SAOUHSC_01801 Isocitrate dehydrogenase, Staphylococcus aureus [Q2FXN4]

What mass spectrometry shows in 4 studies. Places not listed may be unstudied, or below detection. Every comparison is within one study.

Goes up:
monensin-resistant mutant 1 vs susceptible parent strain [Staphylococcus aureus USA300 JE2 strains grown in Mueller-Hinton broth]: 1.9-fold (n=2)
monensin-resistant mutant 2 vs susceptible parent strain [Staphylococcus aureus USA300 JE2 strains grown in Mueller-Hinton broth]: 1.5-fold (n=2)
monensin-resistant mutant 4 vs susceptible parent strain [Staphylococcus aureus USA300 JE2 strains grown in Mueller-Hinton broth]: 1.4-fold (n=2)

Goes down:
ciprofloxacin-resistant vs ciprofloxacin-sensitive strain, both in TSB medium [ciprofloxacin-resistant Staphylococcus aureus (strain NCTC 8325 background) vs ciprofloxacin-sensitive Staphylococcus aureus (strain NCTC 8325 background)]: 1.5-fold (n=3)
TiO2 nanotube surface vs plain 3D-printed titanium surface [Staphylococcus aureus NCTC 8325 bacteria adhered to 3D-printed Ti-6Al-4V ELI surfaces for 8 h]: 1.6-fold (n=3)

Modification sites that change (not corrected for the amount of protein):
T94 phosphorylation (Q2FXN4): stp deletion vs wild type [Staphylococcus aureus cultures exposed to acidic DMEM]: quantified only in wild type (n=4)
T94 phosphorylation (Q2FXN4): stp deletion vs wild type, both at pH 5.5 [Staphylococcus aureus NCTC 8325 cells]: 2.7-fold lower (n=4)
T94 phosphorylation (Q2FXN4): acidic pH 5.5 vs pH 7.4, wild type [Staphylococcus aureus NCTC 8325 cells]: 1.6-fold higher (n=4)